**D site-binding protein (DBP) in Homo sapiens**

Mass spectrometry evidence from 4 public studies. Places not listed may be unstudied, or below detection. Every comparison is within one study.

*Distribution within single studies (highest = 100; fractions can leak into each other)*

  KARPAS-45 cells 100, MOLT-16 cells 90, 380 cells 88, ALL-PO cells 82, down to SUP-B15 cells 36

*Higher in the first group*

  gefitinib (48 h) vs untreated, both with control siRNA — human A431 epidermoid carcinoma cells — 1.6x (n=3)
  gefitinib (48 h) vs untreated, both with BCL6 siRNA — human A431 epidermoid carcinoma cells — 2x (n=3)

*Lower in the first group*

  sotorasib (5 days) vs DMSO — human pancreatic ductal adenocarcinoma cells — 1.8x (n=3)
  JWJ-01-306 (5 days) vs DMSO — human pancreatic ductal adenocarcinoma cells — 2.2x (n=3)

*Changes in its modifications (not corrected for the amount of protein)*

  S161 phosphorylation (Q10586): 10% serum (10 min) vs untreated — human DLD-1 cells — 9.1x lower (n=4)